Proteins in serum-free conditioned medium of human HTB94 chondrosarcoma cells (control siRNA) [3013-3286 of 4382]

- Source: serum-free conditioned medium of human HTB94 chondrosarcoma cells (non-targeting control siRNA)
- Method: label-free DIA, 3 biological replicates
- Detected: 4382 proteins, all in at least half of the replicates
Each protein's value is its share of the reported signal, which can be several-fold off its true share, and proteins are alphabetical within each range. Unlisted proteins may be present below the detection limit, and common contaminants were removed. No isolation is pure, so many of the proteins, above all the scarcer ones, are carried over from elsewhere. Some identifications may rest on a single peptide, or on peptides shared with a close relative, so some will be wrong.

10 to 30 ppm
- AAK1 – AP2-associated protein kinase 1 — known location: cell membrane and membrane
- ACACA – Acetyl-CoA carboxylase 1 — known location: cytoplasm and cytosol
- ACBD7 – Acyl-CoA-binding domain-containing protein 7
- ACTL8 – Actin-like protein 8 — known location: cytoplasm and cytoskeleton
- AIDA – Axin interactor, dorsalization-associated protein
- AKAP9 – A-kinase anchor protein 9 — known location: Golgi and cytoplasm
- AKT2 – RAC-beta serine/threonine-protein kinase — known location: cytoplasm and nucleus
- ANAPC10 – Anaphase-promoting complex subunit 10
- ANLN – Anillin — known location: nucleus and cytoplasm
- APOD – Apolipoprotein D — known location: secreted
- ARHGEF6 – Rho guanine nucleotide exchange factor 6 — known location: cell projection and lamellipodium
- ARID1A – AT-rich interactive domain-containing protein 1A — known location: nucleus
- ARMC8 – Armadillo repeat-containing protein 8 — known location: nucleus and cytoplasm
- ASPSCR1 – Tether containing UBX domain for GLUT4 — known location: endomembrane system and endoplasmic reticulum
- ATG5 – Autophagy protein 5 — known location: cytoplasm and preautophagosomal structure membrane
- ATP6V1D – V-type proton ATPase subunit D — known location: membrane and cytoplasmic vesicle
- ATPAF1 – ATP synthase mitochondrial F1 complex assembly factor 1 — known location: mitochondrion
- BICD2 – Protein bicaudal D homolog 2 — known location: Golgi and cytoplasm
- C11orf68 – UPF0696 protein C11orf68
- C1orf52 – UPF0690 protein C1orf52
- C6orf120 – UPF0669 protein C6orf120 — known location: secreted
- CA13 – Carbonic anhydrase 13
- CAMK2D – Calcium/calmodulin-dependent protein kinase type II subunit delta — known location: cell membrane and sarcolemma
- CAV1 – Caveolin-1 — known location: Golgi and cell membrane
- CCDC12 – Coiled-coil domain-containing protein 12
- CCDC22 – Coiled-coil domain-containing protein 22 — known location: endosome and cytoplasm
- CCNH – Cyclin-H — known location: nucleus
- CCNK – Cyclin-K — known location: nucleus
- CD81 – CD81 antigen — known location: cell membrane and basolateral cell membrane
- CDC26 – Anaphase-promoting complex subunit CDC26 — known location: nucleus
- CDK11B/CDK11A – Cyclin-dependent kinase 11B — known location: cytoplasm and nucleus
- CDK16 – Cyclin-dependent kinase 16 — known location: cytoplasm and cytoplasmic vesicle
- CDK2AP1 – Cyclin-dependent kinase 2-associated protein 1 — known location: nucleus and chromosome
- CENPX – Centromere protein X — known location: nucleus and chromosome
- CEP170 – Centrosomal protein of 170 kDa — known location: cytoplasm and cytoskeleton
- CEP41 – Centrosomal protein of 41 kDa — known location: cytoplasm and cytoskeleton
- CFAP298 – Cilia- and flagella-associated protein 298 — known location: cytoplasm and cytoskeleton
- CGGBP1 – CGG triplet repeat-binding protein 1 — known location: nucleus
- CHAC2 – Glutathione-specific gamma-glutamylcyclotransferase 2 — known location: cytoplasm and cytosol
- CHST4 – Carbohydrate sulfotransferase 4 — known location: Golgi
- CLASP2 – CLIP-associating protein 2 — known location: cytoplasm and cytoskeleton
- CLP1 – Polyribonucleotide 5'-hydroxyl-kinase Clp1 — known location: nucleus
- CMSS1 – Protein CMSS1
- CNOT4 – CCR4-NOT transcription complex subunit 4 — known location: cytoplasm and nucleus
- CNOT9 – CCR4-NOT transcription complex subunit 9 — known location: nucleus and cytoplasm
- CNP – 2',3'-cyclic-nucleotide 3'-phosphodiesterase — known location: membrane and melanosome
- COA4 – Cytochrome c oxidase assembly factor 4 homolog, mitochondrial — known location: mitochondrion
- COIL – Coilin — known location: nucleus and cajal body
- COPRS – Coordinator of PRMT5 and differentiation stimulator — known location: nucleus
- COX16 – Cytochrome c oxidase assembly protein COX16 homolog, mitochondrial — known location: mitochondrion
- CPNE3 – Copine-3 — known location: nucleus and cytoplasm
- CREBBP – CREB-binding protein — known location: cytoplasm and nucleus
- CRLF1 – Cytokine receptor-like factor 1 — known location: secreted
- CSNK1A1 – Casein kinase I isoform alpha — known location: cytoplasm and cytoskeleton
- CTNNA2 – Catenin alpha-2 — known location: cell membrane and cytoplasm
- CUTC – Copper homeostasis protein cutC homolog — known location: cytoplasm and nucleus
- DBR1 – Lariat debranching enzyme — known location: nucleus
- DCAF7 – DDB1- and CUL4-associated factor 7 — known location: cytoplasm and nucleus
- DCAF8 – DDB1- and CUL4-associated factor 8 — known location: nucleus and cytoplasm
- DECR1 – 2,4-dienoyl-CoA reductase [(3E)-enoyl-CoA-producing], mitochondrial — known location: mitochondrion
- DENND10 – DENN domain-containing protein 10 — known location: late endosome
- DHX8 – ATP-dependent RNA helicase DHX8 — known location: nucleus
- DNAAF5 – Dynein axonemal assembly factor 5 — known location: cytoplasm and dynein axonemal particle
- DNAJC17 – DnaJ homolog subfamily C member 17 — known location: cytoplasm and nucleus
- DOCK11 – Dedicator of cytokinesis protein 11
- DOHH – Deoxyhypusine hydroxylase
- DOK1 – Docking protein 1 — known location: cytoplasm and nucleus
- DUSP23 – Dual specificity protein phosphatase 23 — known location: cytoplasm and cytosol
- EDC3 – Enhancer of mRNA-decapping protein 3 — known location: cytoplasm and p-body
- EFNB2 – Ephrin-B2 — known location: cell membrane and cell junction
- EIF1B – Eukaryotic translation initiation factor 1b
- EIPR1 – EARP and GARP complex-interacting protein 1 — known location: Golgi
- ENPP1 – Ectonucleotide pyrophosphatase/phosphodiesterase family member 1 — known location: cell membrane and basolateral cell membrane
- EXOC7 – Exocyst complex component 7 — known location: cytoplasm and cytosol
- F10 – Coagulation factor X — known location: secreted
- FAM107B – Protein FAM107B
- FAM136A – Protein FAM136A
- FASTKD2 – FAST kinase domain-containing protein 2, mitochondrial — known location: mitochondrion
- FBLIM1 – Filamin-binding LIM protein 1 — known location: cell junction and focal adhesion
- FGFRL1 – Fibroblast growth factor receptor-like 1 — known location: membrane
- FKBP15 – FK506-binding protein 15 — known location: cytoplasm and cell projection
- FLRT2 – Leucine-rich repeat transmembrane protein FLRT2 — known location: cell membrane and endoplasmic reticulum
- FLYWCH2 – FLYWCH family member 2
- FNBP1 – Formin-binding protein 1 — known location: cytoplasm and cytoskeleton
- FNBP4 – Formin-binding protein 4
- FNTB – Protein farnesyltransferase subunit beta
- FOXK1 – Forkhead box protein K1 — known location: nucleus and cytoplasm
- FUT8 – Alpha-(1,6)-fucosyltransferase — known location: Golgi
- GABARAPL2 – Gamma-aminobutyric acid receptor-associated protein-like 2 — known location: cytoplasmic vesicle and autophagosome
- GABPA – GA-binding protein alpha chain — known location: nucleus
- GATAD2B – Transcriptional repressor p66-beta — known location: nucleus and chromosome
- GATD1 – Glutamine amidotransferase-like class 1 domain-containing protein 1 — known location: secreted and early endosome
- GIGYF2 – GRB10-interacting GYF protein 2
- GLMN – Glomulin
- GPATCH4 – G patch domain-containing protein 4
- GPC6 – Glypican-6 — known location: cell membrane and secreted
- GPD1L – Glycerol-3-phosphate dehydrogenase 1-like protein — known location: cytoplasm
- GPX4 – Phospholipid hydroperoxide glutathione peroxidase GPX4 — known location: mitochondrion and cytoplasm
- GRIPAP1 – GRIP1-associated protein 1 — known location: early endosome membrane and recycling endosome membrane
- GTF2H2/GTF2H2C – General transcription factor IIH subunit 2 — known location: nucleus
- GTF3C3 – General transcription factor 3C polypeptide 3 — known location: nucleus
- GYS1 – Glycogen [starch] synthase, muscle
- HAO2 – 2-Hydroxyacid oxidase 2 — known location: peroxisome
- HBS1L – HBS1-like protein — known location: cytoplasm
- HDDC3 – Guanosine-3',5'-bis(diphosphate) 3'-pyrophosphohydrolase MESH1
- HERC4 – Probable E3 ubiquitin-protein ligase HERC4 — known location: cytoplasm and cytosol
- HNMT – Histamine N-methyltransferase — known location: cytoplasm
- HS6ST1 – Heparan-sulfate 6-O-sulfotransferase 1 — known location: membrane
- IDH3A – Isocitrate dehydrogenase [NAD] subunit alpha, mitochondrial — known location: mitochondrion
- IGBP1 – Immunoglobulin-binding protein 1 — known location: cytoplasm
- IGF2 – Insulin-like growth factor 2 — known location: secreted
- IGF2BP2 – Insulin-like growth factor 2 mRNA-binding protein 2 — known location: nucleus and cytoplasm
- IGFBP2 – Insulin-like growth factor-binding protein 2 — known location: secreted
- IK – Protein Red — known location: nucleus and nucleoplasm
- INTS9 – Integrator complex subunit 9 — known location: nucleus and cytoplasm
- IRF2BPL – Probable E3 ubiquitin-protein ligase IRF2BPL — known location: nucleus
- ITGA2 – Integrin alpha-2 — known location: membrane
- KCMF1 – E3 ubiquitin-protein ligase KCMF1 — known location: cytoplasm and late endosome
- KDM3B – Lysine-specific demethylase 3B — known location: nucleus
- KGD4 – Alpha-ketoglutarate dehydrogenase component 4 — known location: mitochondrion
- KIF2A – Kinesin-like protein KIF2A — known location: cytoplasm and cytoskeleton
- KIF4A – Chromosome-associated kinesin KIF4A — known location: nucleus and cytoplasm
- KIRREL1 – Kin of IRRE-like protein 1 — known location: cell membrane
- KLHDC4 – Kelch domain-containing protein 4
- LARP4 – La-related protein 4 — known location: cytoplasm and stress granule
- LEO1 – RNA polymerase-associated protein LEO1 — known location: nucleus
- LSM14A – Protein LSM14 homolog A — known location: cytoplasm and p-body
- LY96 – Lymphocyte antigen 96 — known location: secreted and extracellular space
- MACROD1 – ADP-ribose glycohydrolase MACROD1 — known location: nucleus
- MAGI1 – Membrane-associated guanylate kinase, WW and PDZ domain-containing protein 1 — known location: cell junction and tight junction
- MAP4K4 – Mitogen-activated protein kinase kinase kinase kinase 4 — known location: cytoplasm
- MASP1 – Mannan-binding lectin serine protease 1 — known location: secreted
- MCAT – Malonyl-CoA-acyl carrier protein transacylase, mitochondrial — known location: mitochondrion
- MDC1 – Mediator of DNA damage checkpoint protein 1 — known location: nucleus and chromosome
- METTL26 – Methyltransferase-like 26
- MMP7 – Matrilysin — known location: secreted and extracellular space
- MOB3A – MOB kinase activator 3A
- MOCS2 – Molybdopterin synthase catalytic subunit — known location: cytoplasm and cytosol
- MOGS – Mannosyl-oligosaccharide glucosidase — known location: endoplasmic reticulum
- MORF4L1 – Mortality factor 4-like protein 1 — known location: nucleus
- MOV10 – Helicase MOV-10 — known location: cytoplasm and p-body
- MPDZ – Multiple PDZ domain protein — known location: cell membrane and apical cell membrane
- MPHOSPH8 – M-phase phosphoprotein 8 — known location: nucleus and chromosome
- MPI – Mannose-6-phosphate isomerase — known location: cytoplasm
- MRPL1 – Large ribosomal subunit protein uL1m — known location: mitochondrion
- MRPS27 – Small ribosomal subunit protein mS27 — known location: cytoplasm and mitochondrion
- MRTFB – Myocardin-related transcription factor B — known location: nucleus
- MSH6 – DNA mismatch repair protein Msh6 — known location: nucleus and chromosome
- MYD88 – Myeloid differentiation primary response protein MyD88 — known location: cytoplasm and nucleus
- NACC1 – Nucleus accumbens-associated protein 1 — known location: nucleus and cytoplasm
- NANP – N-acylneuraminate-9-phosphatase
- NAT10 – RNA cytidine acetyltransferase — known location: nucleus and nucleolus
- NCAPD2 – Condensin complex subunit 1 — known location: nucleus and cytoplasm
- NCKIPSD – NCK-interacting protein with SH3 domain — known location: nucleus
- NDUFA8 – NADH dehydrogenase [ubiquinone] 1 alpha subcomplex subunit 8 — known location: mitochondrion
- NDUFS3 – NADH dehydrogenase [ubiquinone] iron-sulfur protein 3, mitochondrial — known location: mitochondrion
- NF2 – Merlin — known location: cell projection and filopodium membrane
- NIPSNAP1 – Protein NipSnap homolog 1 — known location: mitochondrion
- NLGN2 – Neuroligin-2 — known location: cell membrane and postsynaptic cell membrane
- NOC2L – Nucleolar complex protein 2 homolog — known location: nucleus and nucleoplasm
- NOL6 – Nucleolar protein 6 — known location: nucleus and nucleolus
- NSMAF – Protein FAN
- NUBP2 – Cytosolic Fe-S cluster assembly factor NUBP2 — known location: nucleus and cytoplasm
- NUP205 – Nuclear pore complex protein Nup205 — known location: nucleus and nuclear pore complex
- NXPE3 – NXPE family member 3 — known location: secreted
- OSBP2 – Oxysterol-binding protein 2 — known location: membrane and cytoplasmic vesicle
- OSBPL11 – Oxysterol-binding protein-related protein 11 — known location: late endosome membrane and Golgi
- OSBPL8 – Oxysterol-binding protein-related protein 8 — known location: endoplasmic reticulum and nucleus
- OXSM – 3-oxoacyl-[acyl-carrier-protein] synthase, mitochondrial — known location: mitochondrion
- PDLIM4 – PDZ and LIM domain protein 4 — known location: cytoplasm and cytoskeleton
- PFKL – ATP-dependent 6-phosphofructokinase, liver type — known location: cytoplasm
- PGGT1B – Geranylgeranyl transferase type-1 subunit beta
- PGRMC2 – Membrane-associated progesterone receptor component 2 — known location: membrane and nucleus
- PKN1 – Serine/threonine-protein kinase N1 — known location: cytoplasm and nucleus
- POLA2 – DNA polymerase alpha subunit B — known location: nucleus
- POLD3 – DNA polymerase delta subunit 3 — known location: cytoplasm and nucleus
- POLR1D – DNA-directed RNA polymerases I and III subunit RPAC2 — known location: nucleus and nucleolus
- POLR1G – DNA-directed RNA polymerase I subunit RPA34 — known location: nucleus and nucleolus
- POLR2D – DNA-directed RNA polymerase II subunit RPB4 — known location: nucleus
- POMK – Protein O-mannose kinase — known location: endoplasmic reticulum
- POP4 – Ribonuclease P protein subunit p29 — known location: nucleus and nucleolus
- PPP4R3B – Serine/threonine-protein phosphatase 4 regulatory subunit 3B — known location: cytoplasm and cytoskeleton
- PRIM1 – DNA primase small subunit
- PRTG – Protogenin — known location: membrane
- PSME4 – Proteasome activator complex subunit 4 — known location: cytoplasm and cytosol
- PTP4A1 – Protein tyrosine phosphatase type IVA 1 — known location: cell membrane and early endosome
- PUM3 – Pumilio homolog 3 — known location: nucleus and nucleolus
- PUS1 – Pseudouridylate synthase 1 homolog — known location: mitochondrion and nucleus
- PXK – PX domain-containing protein kinase-like protein — known location: cytoplasm and cell membrane
- QRICH1 – Transcriptional regulator QRICH1 — known location: nucleus and cytoplasm
- RAB3GAP1 – Rab3 GTPase-activating protein catalytic subunit — known location: cytoplasm and endoplasmic reticulum
- RAB3GAP2 – Rab3 GTPase-activating protein non-catalytic subunit — known location: cytoplasm and endoplasmic reticulum
- RAB5A – Ras-related protein Rab-5A — known location: cell membrane and early endosome membrane
- RABEP2 – Rab GTPase-binding effector protein 2 — known location: cytoplasm and early endosome
- RABGAP1 – Rab GTPase-activating protein 1 — known location: cytoplasm and cytosol
- RAC2 – Ras-related C3 botulinum toxin substrate 2 — known location: cytoplasm
- RACGAP1 – Rac GTPase-activating protein 1 — known location: nucleus and cytoplasm
- RAI14 – Ankycorbin — known location: cytoplasm and cytoskeleton
- RALY – RNA-binding protein Raly — known location: nucleus
- RAPH1 – Ras-associated and pleckstrin homology domains-containing protein 1 — known location: cell membrane and cell projection
- RAVER1 – Ribonucleoprotein PTB-binding 1 — known location: nucleus and cytoplasm
- RBM27 – RNA-binding protein 27 — known location: cytoplasm and nucleus
- RBM33 – RNA-binding protein 33 — known location: nucleus and cytoplasm
- RBPJ – Recombining binding protein suppressor of hairless — known location: nucleus and cytoplasm
- RELCH – RAB11-binding protein RELCH — known location: recycling endosome and Golgi
- REPIN1 – DNA-binding protein REPIN1 — known location: nucleus and cytoplasm
- RNASE7 – Ribonuclease 7 — known location: secreted
- RNASEH2A – Ribonuclease H2 subunit A — known location: nucleus
- RNF2 – E3 ubiquitin-protein ligase RING2 — known location: nucleus and cytoplasm
- RP2 – Protein XRP2 — known location: cell membrane and cell projection
- RPL26L1 – Ribosomal protein uL24-like
- RPL7L1 – Ribosomal protein uL30-like
- RRM2B – Ribonucleoside-diphosphate reductase subunit M2 B — known location: cytoplasm and nucleus
- RRP1 – Ribosomal RNA processing protein 1 homolog A — known location: nucleus and nucleolus
- SAP30BP – SAP30-binding protein — known location: nucleus
- SDC2 – Syndecan-2 — known location: membrane
- SDSL – Serine dehydratase-like
- SIRT5 – NAD-dependent protein deacylase sirtuin-5, mitochondrial — known location: mitochondrion and cytoplasm
- SLC25A3 – Solute carrier family 25 member 3 — known location: mitochondrion
- SMARCD2 – SWI/SNF-related matrix-associated actin-dependent regulator of chromatin subfamily D member 2 — known location: nucleus
- SNTB2 – Beta-2-syntrophin — known location: membrane and cytoplasmic vesicle
- SPAG7 – Sperm-associated antigen 7 — known location: nucleus
- SPIN1 – Spindlin-1 — known location: nucleus and nucleolus
- SSC5D – Soluble scavenger receptor cysteine-rich domain-containing protein SSC5D — known location: secreted and cytoplasm
- STAMBPL1 – AMSH-like protease
- STIM1 – Stromal interaction molecule 1 — known location: cell membrane and endoplasmic reticulum
- STK10 – Serine/threonine-protein kinase 10 — known location: cell membrane
- STK39 – STE20/SPS1-related proline-alanine-rich protein kinase — known location: cytoplasm and nucleus
- SUPV3L1 – ATP-dependent RNA helicase SUPV3L1, mitochondrial — known location: nucleus and mitochondrion
- TBCE – Tubulin-specific chaperone E — known location: cytoplasm and cytoskeleton
- TBL3 – Transducin beta-like protein 3 — known location: nucleus and nucleolus
- THOC2 – THO complex subunit 2 — known location: nucleus and cytoplasm
- THOC7 – THO complex subunit 7 — known location: cytoplasm and nucleus
- TLE1 – Transducin-like enhancer protein 1 — known location: nucleus
- TMA16 – Translation machinery-associated protein 16 — known location: nucleus
- TNFRSF10B – Tumor necrosis factor receptor superfamily member 10B — known location: membrane
- TNS3 – Tensin-3 — known location: cell junction and focal adhesion
- TOM1L2 – TOM1-like protein 2
- TRIM33 – E3 ubiquitin-protein ligase TRIM33 — known location: nucleus
- TRMT5 – tRNA (guanine(37)-N(1))-methyltransferase — known location: mitochondrion and nucleus
- TSPAN4 – Tetraspanin-4 — known location: cell membrane
- TTC38 – Tetratricopeptide repeat protein 38
- TUBAL3 – Tubulin alpha chain-like 3 — known location: cytoplasm and cytoskeleton
- UACA – Uveal autoantigen with coiled-coil domains and ankyrin repeats — known location: nucleus and cytoplasm
- UBE2C – Ubiquitin-conjugating enzyme E2 C
- UBE2Q1 – Ubiquitin-conjugating enzyme E2 Q1 — known location: nucleus and cell projection
- UBR1 – E3 ubiquitin-protein ligase UBR1 — known location: cytoplasm and cytosol
- ULBP3 – UL16-binding protein 3 — known location: cell membrane
- UPF2 – Regulator of nonsense transcripts 2 — known location: cytoplasm and perinuclear region
- UPF3B – Regulator of nonsense transcripts 3B — known location: nucleus and cytoplasm
- UQCRH – Cytochrome b-c1 complex subunit 6, mitochondrial — known location: mitochondrion
- USP47 – Ubiquitin carboxyl-terminal hydrolase 47 — known location: cytoplasm
- UTP4 – U3 small nucleolar RNA-associated protein 4 homolog — known location: nucleus and nucleolus
- UTRN – Utrophin — known location: postsynaptic cell membrane and cytoplasm
- VAC14 – Protein VAC14 homolog — known location: endosome membrane and microsome membrane
- VDAC3 – Non-selective voltage-gated ion channel VDAC3 — known location: mitochondrion and membrane
- VPS33B – Vacuolar protein sorting-associated protein 33B — known location: late endosome membrane and lysosome
- VPS37B – Vacuolar protein sorting-associated protein 37B — known location: late endosome membrane
- WASHC4 – WASH complex subunit 4 — known location: early endosome
- WBP4 – WW domain-binding protein 4 — known location: nucleus
- WDR3 – WD repeat-containing protein 3 — known location: nucleus and nucleolus
- WDR6 – tRNA (34-2'-O)-methyltransferase regulator WDR6 — known location: cytoplasm
- WDR89 – WD repeat-containing protein 89
- WFS1 – Wolframin — known location: endoplasmic reticulum and cytoplasmic vesicle
- WNK1 – Serine/threonine-protein kinase WNK1 — known location: cytoplasm and nucleus
- WRAP53 – Telomerase Cajal body protein 1 — known location: nucleus and cajal body
- XIAP – E3 ubiquitin-protein ligase XIAP — known location: cytoplasm and nucleus
- XYLB – Xylulose kinase
- YARS2 – Tyrosine--tRNA ligase, mitochondrial — known location: mitochondrion
- ZBTB7A – Zinc finger and BTB domain-containing protein 7A — known location: nucleus
- ZCCHC9 – Zinc finger CCHC domain-containing protein 9 — known location: nucleus and nucleolus
- ZFAND1 – AN1-type zinc finger protein 1 — known location: cytoplasm and stress granule
- ZMAT2 – Zinc finger matrin-type protein 2 — known location: nucleus
- ZNF638 – Zinc finger protein 638 — known location: nucleus